# ROHU_028014 (Alcohol dehydrogenase 1-like protein) in Labeo rohita

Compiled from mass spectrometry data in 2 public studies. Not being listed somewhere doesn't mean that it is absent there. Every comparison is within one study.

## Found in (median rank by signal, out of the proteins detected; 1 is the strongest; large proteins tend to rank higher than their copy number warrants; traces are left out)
kidney  rank 63 of 820 (1 study)
intestine  rank 160 of 2000 (1 study)
kidney (Labeo rohita with Edwardsiella tarda)  rank 170 of 660 (1 study)